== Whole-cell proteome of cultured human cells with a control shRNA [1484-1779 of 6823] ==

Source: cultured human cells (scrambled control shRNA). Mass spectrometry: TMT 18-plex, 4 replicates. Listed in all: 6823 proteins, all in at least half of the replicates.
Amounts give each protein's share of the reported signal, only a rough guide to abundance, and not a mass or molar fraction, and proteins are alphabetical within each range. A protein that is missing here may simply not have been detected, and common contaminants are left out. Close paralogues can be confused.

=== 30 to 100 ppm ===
• ABI1 (Abl interactor 1)
• ACP1 (Low molecular weight phosphotyrosine protein phosphatase)
• AGL (Glycogen debranching enzyme)
• AKNA (Microtubule organization protein AKNA)
• ALDH3A2 (Aldehyde dehydrogenase family 3 member A2)
• AMPD2 (AMP deaminase 2)
• ANAPC7 (Anaphase-promoting complex subunit 7)
• ANLN (Anillin)
• APEH (Acylamino-acid-releasing enzyme)
• ARAF (Serine/threonine-protein kinase A-Raf)
• ARFGEF2 (Brefeldin A-inhibited guanine nucleotide-exchange protein 2)
• ARHGAP29 (Rho GTPase-activating protein 29)
• ARHGEF7 (Rho guanine nucleotide exchange factor 7)
• ARMC6 (Armadillo repeat-containing protein 6)
• ATP5ME (ATP synthase F(0) complex subunit e, mitochondrial)
• BCCIP (BRCA2 and CDKN1A-interacting protein)
• BROX (BRO1 domain-containing protein BROX)
• BUD31 (Protein BUD31 homolog)
• CALD1 (Caldesmon)
• CASKIN2 (Caskin-2)
• CCAR1 (Cell division cycle and apoptosis regulator protein 1)
• CD63 (CD63 antigen)
• CDC27 (Cell division cycle protein 27 homolog)
• CDC42BPA (Serine/threonine-protein kinase MRCK alpha)
• CELF1 (CUGBP Elav-like family member 1)
• CEP290 (Centrosomal protein of 290 kDa)
• CHD5 (Chromodomain-helicase-DNA-binding protein 5)
• CHMP3 (Charged multivesicular body protein 3)
• CIAO1 (Probable cytosolic iron-sulfur protein assembly protein CIAO1)
• CIAPIN1 (Anamorsin)
• CLINT1 (Clathrin interactor 1)
• CMAS (N-acylneuraminate cytidylyltransferase)
• CNOT1 (CCR4-NOT transcription complex subunit 1)
• COPE (Coatomer subunit epsilon)
• COPS3 (COP9 signalosome complex subunit 3)
• COPS6 (COP9 signalosome complex subunit 6)
• COPZ1 (Coatomer subunit zeta-1)
• COX4I1 (Cytochrome c oxidase subunit 4 isoform 1, mitochondrial)
• COX5B (Cytochrome c oxidase subunit 5B, mitochondrial)
• CPSF6 (Cleavage and polyadenylation specificity factor subunit 6)
• CPSF7 (Cleavage and polyadenylation specificity factor subunit 7)
• CPT2 (Carnitine O-palmitoyltransferase 2, mitochondrial)
• CPVL (Probable serine carboxypeptidase CPVL)
• CSK (Tyrosine-protein kinase CSK)
• CSNK2B (Casein kinase II subunit beta)
• CSTF1 (Cleavage stimulation factor subunit 1)
• CTR9 (RNA polymerase-associated protein CTR9 homolog)
• CTSB (Cathepsin B)
• CTSZ (Cathepsin Z)
• CUL5 (Cullin-5)
• CYC1 (Cytochrome c1, heme protein, mitochondrial)
• CYP1B1 (Cytochrome P450 1B1)
• CYRIA (CYFIP-related Rac1 interactor A)
• DAZAP1 (DAZ-associated protein 1)
• DBNL (Drebrin-like protein)
• DCK (Deoxycytidine kinase)
• DDT (D-dopachrome decarboxylase)
• DHX29 (ATP-dependent RNA helicase DHX29)
• DHX8 (ATP-dependent RNA helicase DHX8)
• DLGAP5 (Disks large-associated protein 5)
• DNAAF5 (Dynein axonemal assembly factor 5)
• DNAJB6 (DnaJ homolog subfamily B member 6)
• DRG1 (Developmentally-regulated GTP-binding protein 1)
• DYNC1I2 (Cytoplasmic dynein 1 intermediate chain 2)
• DYNLL1 (Dynein light chain 1, cytoplasmic)
• DYNLL2 (Dynein light chain 2, cytoplasmic)
• ECHDC1 (Ethylmalonyl-CoA decarboxylase)
• EDC4 (Enhancer of mRNA-decapping protein 4)
• EIF2B1 (Translation initiation factor eIF2B subunit alpha)
• EIF2B4 (Translation initiation factor eIF2B subunit delta)
• EIF2B5 (Translation initiation factor eIF2B subunit epsilon)
• ELAC2 (Zinc phosphodiesterase ELAC protein 2)
• EMC7 (Endoplasmic reticulum membrane protein complex subunit 7)
• EPHB2 (Ephrin type-B receptor 2)
• EPS15L1 (Epidermal growth factor receptor substrate 15-like 1)
• ERGIC3 (Endoplasmic reticulum-Golgi intermediate compartment protein 3)
• ERLIN2 (Erlin-2)
• ESAM (Endothelial cell-selective adhesion molecule)
• ETHE1 (Persulfide dioxygenase ETHE1, mitochondrial)
• EXOC8 (Exocyst complex component 8)
• EXOSC1 (Exosome complex component CSL4)
• EXOSC10 (Exosome complex component 10)
• FAM120A (Constitutive coactivator of PPAR-gamma-like protein 1)
• FAM50A (Protein FAM50A)
• FAM98B (Protein FAM98B)
• FHL2 (Four and a half LIM domains protein 2)
• FKBP5 (Peptidyl-prolyl cis-trans isomerase FKBP5)
• FKBP9 (Peptidyl-prolyl cis-trans isomerase FKBP9)
• FLOT2 (Flotillin-2)
• FNBP1 (Formin-binding protein 1)
• GALK1 (Galactokinase)
• GALNT7 (N-acetylgalactosaminyltransferase 7)
• GIPC1 (PDZ domain-containing protein GIPC1)
• GIT2 (ARF GTPase-activating protein GIT2)
• GMFB (Glia maturation factor beta)
• GMPR2 (GMP reductase 2)
• GNA13 (Guanine nucleotide-binding protein subunit alpha-13)
• GNAI1 (Guanine nucleotide-binding protein G(i) subunit alpha-1)
• GNAI3 (Guanine nucleotide-binding protein G(i) subunit alpha-3)
• GNPAT (Dihydroxyacetone phosphate acyltransferase)
• GNPDA2 (Glucosamine-6-phosphate deaminase 2)
• GNPNAT1 (Glucosamine 6-phosphate N-acetyltransferase)
• GOLGA4 (Golgin subfamily A member 4)
• GRB2 (Growth factor receptor-bound protein 2)
• GRHPR (Glyoxylate reductase/hydroxypyruvate reductase)
• GSDME (Gasdermin-E)
• GSTM2 (Glutathione S-transferase Mu 2)
• GSTM4 (Glutathione S-transferase Mu 4)
• HAGH (Hydroxyacylglutathione hydrolase, mitochondrial)
• HAT1 (Histone acetyltransferase type B catalytic subunit)
• HDGFL2 (Hepatoma-derived growth factor-related protein 2)
• HECTD1 (E3 ubiquitin-protein ligase HECTD1)
• HLA-F (HLA class I histocompatibility antigen, alpha chain F)
• HMBS (Porphobilinogen deaminase)
• HMGCL (Hydroxymethylglutaryl-CoA lyase, mitochondrial)
• HMOX2 (Heme oxygenase 2)
• HP1BP3 (Heterochromatin protein 1-binding protein 3)
• HSPBP1 (Hsp70-binding protein 1)
• HYI (Putative hydroxypyruvate isomerase)
• IGFBP4 (Insulin-like growth factor-binding protein 4)
• IMPA1 (Inositol monophosphatase 1)
• IMPDH1 (Inosine-5'-monophosphate dehydrogenase 1)
• IRF2BPL (Probable E3 ubiquitin-protein ligase IRF2BPL)
• IRGQ (Immunity-related GTPase family Q protein)
• KHDRBS3 (KH domain-containing, RNA-binding, signal transduction-associated protein 3)
• KLC4 (Kinesin light chain 4)
• KPNA3 (Importin subunit alpha-4)
• KPNA6 (Importin subunit alpha-7)
• KRAS (GTPase KRas)
• LAMB2 (Laminin subunit beta-2)
• LAMB3 (Laminin subunit beta-3)
• LARP1 (La-related protein 1)
• LARS2 (Leucine--tRNA ligase, mitochondrial)
• LDLR (Low-density lipoprotein receptor)
• LIPA (Lysosomal acid lipase/cholesteryl ester hydrolase)
• LMAN2L (VIP36-like protein)
• LRBA (Lipopolysaccharide-responsive and beige-like anchor protein)
• LRPAP1 (Alpha-2-macroglobulin receptor-associated protein)
• LSM2 (U6 snRNA-associated Sm-like protein LSm2)
• LSM3 (U6 snRNA-associated Sm-like protein LSm3)
• LSM4 (U6 snRNA-associated Sm-like protein LSm4)
• LYPLA1 (Acyl-protein thioesterase 1)
• LYPLAL1 (Lysophospholipase-like protein 1)
• MAN2C1 (Alpha-mannosidase 2C1)
• MAP1LC3B2 (Microtubule-associated protein 1 light chain 3 beta 2)
• MAPK8IP3 (C-Jun-amino-terminal kinase-interacting protein 3)
• MAPRE3 (Microtubule-associated protein RP/EB family member 3)
• MARCKSL1 (MARCKS-related protein)
• MCMBP (Mini-chromosome maintenance complex-binding protein)
• ME1 (NADP-dependent malic enzyme)
• MMS19 (MMS19 nucleotide excision repair protein homolog)
• MPRIP (Myosin phosphatase Rho-interacting protein)
• MRPL24 (Large ribosomal subunit protein uL24m)
• MRPL45 (Large ribosomal subunit protein mL45)
• MRPS28 (Small ribosomal subunit protein bS1m)
• MSH6 (DNA mismatch repair protein Msh6)
• MTA1 (Metastasis-associated protein MTA1)
• MYADM (Myeloid-associated differentiation marker)
• MYO9B (Unconventional myosin-IXb)
• NACA (Nascent polypeptide-associated complex subunit alpha, muscle-specific form)
• NADK2 (NAD kinase 2, mitochondrial)
• NAE1 (NEDD8-activating enzyme E1 regulatory subunit)
• NCAPH (Condensin complex subunit 2)
• NCBP1 (Nuclear cap-binding protein subunit 1)
• NCKAP1 (Nck-associated protein 1)
• NCLN (BOS complex subunit NCLN)
• NDUFA4 (Cytochrome c oxidase subunit NDUFA4)
• NDUFA8 (NADH dehydrogenase [ubiquinone] 1 alpha subcomplex subunit 8)
• NDUFS3 (NADH dehydrogenase [ubiquinone] iron-sulfur protein 3, mitochondrial)
• NELFB (Negative elongation factor B)
• NFKB1 (Nuclear factor NF-kappa-B p105 subunit)
• NFKBIL1 (NF-kappa-B inhibitor-like protein 1)
• NHERF2 (Na(+)/H(+) exchange regulatory cofactor NHE-RF2)
• NT5C3A (Cytosolic 5'-nucleotidase 3A)
• NT5DC1 (5'-nucleotidase domain-containing protein 1)
• OSBPL3 (Oxysterol-binding protein-related protein 3)
• P3H1 (Prolyl 3-hydroxylase 1)
• PAK1 (Serine/threonine-protein kinase PAK 1)
• PALLD (Palladin)
• PAWR (PRKC apoptosis WT1 regulator protein)
• PBK (Lymphokine-activated killer T-cell-originated protein kinase)
• PDCD10 (Programmed cell death protein 10)
• PDCL3 (Phosducin-like protein 3)
• PDLIM4 (PDZ and LIM domain protein 4)
• PDXDC1 (Pyridoxal-dependent decarboxylase domain-containing protein 1)
• PGM3 (Phosphoacetylglucosamine mutase)
• PGRMC1 (Membrane-associated progesterone receptor component 1)
• PHF20L1 (PHD finger protein 20-like protein 1)
• PIN1 (Peptidyl-prolyl cis-trans isomerase NIMA-interacting 1)
• PITPNB (Phosphatidylinositol transfer protein beta isoform)
• PLAU (Urokinase-type plasminogen activator)
• PLCB3 (1-phosphatidylinositol 4,5-bisphosphate phosphodiesterase beta-3)
• PLCG1 (1-phosphatidylinositol 4,5-bisphosphate phosphodiesterase gamma-1)
• POLD1 (DNA polymerase delta catalytic subunit)
• PPAT (Amidophosphoribosyltransferase)
• PPIE (Peptidyl-prolyl cis-trans isomerase E)
• PPM1A (Protein phosphatase 1A)
• PPM1B (Protein phosphatase 1B)
• PPM1F (Protein phosphatase 1F)
• PPP1R13L (RelA-associated inhibitor)
• PPP1R18 (Phostensin)
• PPP2R2C (Serine/threonine-protein phosphatase 2A 55 kDa regulatory subunit B gamma isoform)
• PPP6R3 (Serine/threonine-protein phosphatase 6 regulatory subunit 3)
• PPWD1 (Peptidylprolyl isomerase domain and WD repeat-containing protein 1)
• PRKAA1 (5'-AMP-activated protein kinase catalytic subunit alpha-1)
• PRKACB (cAMP-dependent protein kinase catalytic subunit beta)
• PRKCD (Protein kinase C delta type)
• PRKCI (Protein kinase C iota type)
• PRPSAP1 (Phosphoribosyl pyrophosphate synthase-associated protein 1)
• PRPSAP2 (Phosphoribosyl pyrophosphate synthase-associated protein 2)
• PSAP (Prosaposin)
• PSMB8 (Proteasome subunit beta type-8)
• PTPN12 (Tyrosine-protein phosphatase non-receptor type 12)
• PTPN23 (Tyrosine-protein phosphatase non-receptor type 23)
• QDPR (Dihydropteridine reductase)
• RAB34 (Ras-related protein Rab-34)
• RAB3GAP1 (Rab3 GTPase-activating protein catalytic subunit)
• RABGAP1 (Rab GTPase-activating protein 1)
• RB1 (Retinoblastoma-associated protein)
• RBBP9 (Serine hydrolase RBBP9)
• RBPJ (Recombining binding protein suppressor of hairless)
• REEP5 (Receptor expression-enhancing protein 5)
• RELA (Transcription factor p65)
• RFC4 (Replication factor C subunit 4)
• RIC8A (Chaperone Ric-8A)
• RIGI (Antiviral innate immune response receptor RIG-I)
• RNF40 (E3 ubiquitin-protein ligase BRE1B)
• RPL36 (Large ribosomal subunit protein eL36)
• RPS6KA1 (Ribosomal protein S6 kinase alpha-1)
• RPS6KA3 (Ribosomal protein S6 kinase alpha-3)
• RRM1 (Ribonucleoside-diphosphate reductase large subunit)
• SAFB (Scaffold attachment factor B1)
• SAMM50 (Sorting and assembly machinery component 50 homolog)
• SARNP (SAP domain-containing ribonucleoprotein)
• SCAMP1 (Secretory carrier-associated membrane protein 1)
• SCAMP2 (Secretory carrier-associated membrane protein 2)
• SCAMP4 (Secretory carrier-associated membrane protein 4)
• SCFD1 (Sec1 family domain-containing protein 1)
• SEC13 (Protein SEC13 homolog)
• SEC24B (Protein transport protein Sec24B)
• SEC24D (Protein transport protein Sec24D)
• SEC62 (Translocation protein SEC62)
• SEPHS1 (Selenide, water dikinase 1)
• SEPTIN11 (Septin-11)
• SF3A2 (Splicing factor 3A subunit 2)
• SLC25A11 (Mitochondrial 2-oxoglutarate/malate carrier protein)
• SLC38A2 (Sodium-coupled neutral amino acid symporter 2)
• SLC7A5 (Large neutral amino acids transporter small subunit 1)
• SLTM (SAFB-like transcription modulator)
• SMARCA4 (SWI/SNF-related matrix-associated actin-dependent regulator of chromatin subfamily A member 4)
• SMARCC1 (SWI/SNF complex subunit SMARCC1)
• SMARCC2 (SWI/SNF complex subunit SMARCC2)
• SNW1 (SNW domain-containing protein 1)
• SNX12 (Sorting nexin-12)
• SRPRB (Signal recognition particle receptor subunit beta)
• SRSF7 (Serine/arginine-rich splicing factor 7)
• STK26 (Serine/threonine-protein kinase 26)
• STK39 (STE20/SPS1-related proline-alanine-rich protein kinase)
• STRBP (Spermatid perinuclear RNA-binding protein)
• STXBP2 (Syntaxin-binding protein 2)
• SUCLA2 (Succinate--CoA ligase [ADP-forming] subunit beta, mitochondrial)
• SUMF2 (Inactive C-alpha-formylglycine-generating enzyme 2)
• SYMPK (Symplekin)
• TBCE (Tubulin-specific chaperone E)
• TBL1XR1 (F-box-like/WD repeat-containing protein TBL1XR1)
• THBS1 (Thrombospondin-1)
• TIMP1 (Metalloproteinase inhibitor 1)
• TM9SF4 (Transmembrane 9 superfamily member 4)
• TNKS1BP1 (182 kDa tankyrase-1-binding protein)
• TOMM40 (Mitochondrial import receptor subunit TOM40 homolog)
• TOR1AIP2 (Torsin-1A-interacting protein 2)
• TP53BP1 (TP53-binding protein 1)
• TRMT1 (tRNA (guanine(26)-N(2))-dimethyltransferase)
• TRMT10C (tRNA methyltransferase 10 homolog C)
• TSFM (Elongation factor Ts, mitochondrial)
• TSG101 (Tumor susceptibility gene 101 protein)
• TSR1 (Pre-rRNA-processing protein TSR1 homolog)
• TUBG1 (Tubulin gamma-1 chain)
• TXLNA (Alpha-taxilin)
• TXNRD2 (Thioredoxin reductase 2, mitochondrial)
• UBA3 (NEDD8-activating enzyme E1 catalytic subunit)
• UBAP2L (Ubiquitin-associated protein 2-like)
• UBE2K (Ubiquitin-conjugating enzyme E2 K)
• UBE2O ((E3-independent) E2 ubiquitin-conjugating enzyme)
• UFM1 (Ubiquitin-fold modifier 1)
• UROD (Uroporphyrinogen decarboxylase)
• VPS25 (Vacuolar protein-sorting-associated protein 25)
• VPS4A (Vacuolar protein sorting-associated protein 4A)
• VPS4B (Vacuolar protein sorting-associated protein 4B)
• VTA1 (Vacuolar protein sorting-associated protein VTA1 homolog)
• WDR11 (WD repeat-containing protein 11)
• WDR44 (WD repeat-containing protein 44)
• WDR82 (WD repeat-containing protein 82)
• YLPM1 (YLP motif-containing protein 1)
• ZC3HAV1 (Zinc finger CCCH-type antiviral protein 1)
• ZRANB2 (Zinc finger Ran-binding domain-containing protein 2)